# Metformin versus PBS in bone marrow cells of wild-type FVB mice, positive-ion LC-MS

Male wild-type FVB mice, 12 weeks old, received daily intraperitoneal metformin at 200 mg/kg or PBS for 14 days before their bone marrow was flushed and profiled by untargeted LC-MS. Metformin is a biguanide used against type 2 diabetes. It lowers hepatic glucose output, in part by inhibiting mitochondrial complex I and activating AMPK.

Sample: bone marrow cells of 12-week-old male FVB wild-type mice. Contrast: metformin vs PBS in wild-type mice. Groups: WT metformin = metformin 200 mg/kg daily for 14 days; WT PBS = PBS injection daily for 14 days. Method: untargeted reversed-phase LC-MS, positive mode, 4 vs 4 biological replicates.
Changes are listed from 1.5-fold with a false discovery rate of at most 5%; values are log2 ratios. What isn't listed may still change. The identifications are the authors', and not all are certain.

Of 214 compounds compared, 1 was higher and none lower in “WT metformin” than in “WT PBS”.

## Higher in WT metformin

| Name | Log2 fold change | q |
| --- | --- | --- |
| Metformin | +5.1 | 6e-07 |

Metformin itself rises strongly, which confirms that the drug reached marrow cells. A faint metformin signal is also seen in vehicle-treated marrow, most likely instrument background or carry-over.